**TRIP6 – Thyroid hormone receptor interactor 6 in Equus caballus [A0A9L0SGS8]**

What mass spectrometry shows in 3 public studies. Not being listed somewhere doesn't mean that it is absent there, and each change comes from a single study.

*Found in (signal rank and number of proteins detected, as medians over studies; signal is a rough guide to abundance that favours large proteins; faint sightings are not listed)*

  common digital extensor tendon — #2200 of 3800 (1 study)
  superficial digital flexor tendon — #2500 of 4600 (1 study)
  myofibroblasts — #2200 of 3200 (1 study)
  right ventricle — #3200 of 4600 (1 study)
  left ventricle — #3100 of 4500 (1 study)

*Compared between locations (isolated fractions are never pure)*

  deep digital flexor tendon vs common digital extensor tendon, in Equus caballus: 1.7× lower (n=19)